Oryza sativa PHOT2 Phototropin-2

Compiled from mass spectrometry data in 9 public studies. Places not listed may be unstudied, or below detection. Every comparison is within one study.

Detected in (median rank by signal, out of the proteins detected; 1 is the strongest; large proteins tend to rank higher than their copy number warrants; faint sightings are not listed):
leaf  no. 600 of 6200 (7 studies, 350 to 4300)
leaf (Oryza sativa with Magnaporthe oryzae)  no. 660 of 2300 (1 study)
seedling  no. 1600 of 4200 (1 study)
shoot  no. 1900 of 4300 (1 study)
shoot (Oryza sativa with Rhizoctonia solani)  no. 2000 of 4300 (1 study)

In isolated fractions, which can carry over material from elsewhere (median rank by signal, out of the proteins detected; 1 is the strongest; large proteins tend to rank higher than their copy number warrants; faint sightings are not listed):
shoot, extracellular vesicles  no. 370 of 3900 (1 study)
shoot, extracellular vesicles (Oryza sativa with Rhizoctonia solani)  no. 370 of 3300 (1 study)